**Trypanosoma brucei Tb927.10.6680 (member of the NOL1/NOP2/sun family of proteins) [Tb927.10.6680:mRNA-p1]**

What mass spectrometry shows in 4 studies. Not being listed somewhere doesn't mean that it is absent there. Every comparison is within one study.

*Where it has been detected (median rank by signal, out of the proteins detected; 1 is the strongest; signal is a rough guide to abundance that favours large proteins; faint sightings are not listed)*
- cultured cells: no. 1700 of 3900 (2 studies, 880 to 2400)
- bloodstream form: no. 1800 of 3900 (1 study)

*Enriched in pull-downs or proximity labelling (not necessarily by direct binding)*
- Y14-TurboID pull-down vs parental control — streptavidin pull-downs from soluble fraction of Trypanosoma brucei procyclic cells — quantified only in Y14 (n=2)